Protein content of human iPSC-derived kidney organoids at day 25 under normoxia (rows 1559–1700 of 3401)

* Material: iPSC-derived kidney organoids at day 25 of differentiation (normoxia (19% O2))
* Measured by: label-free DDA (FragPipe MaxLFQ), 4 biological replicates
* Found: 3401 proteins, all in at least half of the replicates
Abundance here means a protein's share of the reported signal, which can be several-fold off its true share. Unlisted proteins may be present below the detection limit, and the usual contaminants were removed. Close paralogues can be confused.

AAMDC: 83 ppm; STRIP1: 83 ppm; IDI1: 83 ppm; ACADVL: 83 ppm; IFT27: 83 ppm; GCN1: 82 ppm; GPC4: 82 ppm; BCAP31: 82 ppm; PLIN2: 82 ppm; C2CD5: 82 ppm; RNASET2: 82 ppm; NUP98: 82 ppm; ABCE1: 82 ppm; IGSF1: 82 ppm; SPIN1: 82 ppm; CPSF1: 82 ppm; PPIH: 82 ppm; VPS29: 82 ppm; YBX3: 82 ppm; TMED7: 82 ppm; EIF3H: 82 ppm; SELENOH: 82 ppm; IK: 82 ppm.
CNPY4: 82 ppm; KPNA3: 82 ppm; TMED4: 81 ppm; IFITM1: 81 ppm; SVIL: 81 ppm; CCDC134: 81 ppm; EPB41L3: 81 ppm; MCTS1: 81 ppm; SREK1: 81 ppm; GLIPR2: 81 ppm; RAD50: 81 ppm; PFKP: 81 ppm; ATXN2L: 81 ppm; CYFIP1: 80 ppm; HSPA2: 80 ppm; DLG1: 80 ppm; UGGT1: 80 ppm; CAD: 80 ppm; CLEC18B: 80 ppm; PIN4: 80 ppm; UBFD1: 80 ppm; POLD3: 80 ppm; PALLD: 80 ppm.
CORO7: 80 ppm; GPX8: 80 ppm; DYNLT1: 80 ppm; FIS1: 79 ppm; AIP: 79 ppm; SPATS2L: 79 ppm; SNX6: 79 ppm; TM9SF2: 79 ppm; NPNT: 79 ppm; SDC1: 79 ppm; PAXX: 79 ppm; SLC16A1: 79 ppm; ISLR: 78 ppm; LAMA4: 78 ppm; TMEM33: 78 ppm; NAE1: 78 ppm; BAG6: 78 ppm; RNF2: 78 ppm; ACOT1: 78 ppm; PEA15: 78 ppm; NFIB: 78 ppm; DNAJA2: 78 ppm; AIFM1: 78 ppm.
PDS5B: 78 ppm; RBM10: 78 ppm; SMAD2: 78 ppm; MAPK1: 78 ppm; ACYP1: 78 ppm; ARMT1: 78 ppm; XAB2: 78 ppm; ADRM1: 77 ppm; VAV2: 77 ppm; GLYR1: 77 ppm; HMGCL: 77 ppm; GNAS: 77 ppm; PBRM1: 77 ppm; SEC24C: 77 ppm; RAB5B: 77 ppm; USP39: 77 ppm; FARSB: 77 ppm; DCN: 77 ppm; NIT1: 77 ppm; POLR2C: 77 ppm; MVK: 77 ppm; PRR14L: 77 ppm; AKAP8L: 76 ppm.
ALAD: 76 ppm; MAN2B1: 76 ppm; STRBP: 76 ppm; NIBAN2: 76 ppm; NSUN2: 76 ppm; XRCC1: 76 ppm; NR2F2: 76 ppm; GORASP2: 76 ppm; ALDH16A1: 76 ppm; LAMB2: 76 ppm; MEAK7: 76 ppm; COPS2: 76 ppm; PCYOX1: 76 ppm; CFL2: 75 ppm; LAS1L: 75 ppm; CMAS: 75 ppm; LAMTOR3: 75 ppm; CDK1: 75 ppm; OGN: 75 ppm; ADSS2: 75 ppm; MAN2C1: 75 ppm; STX12: 75 ppm; MAP2K2: 75 ppm.
GPHN: 75 ppm; IWS1: 75 ppm; SRSF4: 75 ppm; GBE1: 74 ppm; UPF1: 74 ppm; MAP2K6: 74 ppm; NMT1: 74 ppm; RRM1: 74 ppm; EIF5B: 74 ppm; ERGIC1: 74 ppm; ATP6V1E1: 74 ppm; SNAPIN: 74 ppm; KRT7: 74 ppm; EPN1: 74 ppm; CAT: 74 ppm; CKAP5: 74 ppm; ATP6V1F: 74 ppm; STK26: 73 ppm; DCXR: 73 ppm; NDUFA12: 73 ppm; BRD4: 73 ppm; TBL1XR1: 73 ppm; GIT1: 73 ppm.
NELFA: 73 ppm; BZW1: 73 ppm; CDK2AP1: 73 ppm; LRP2: 73 ppm.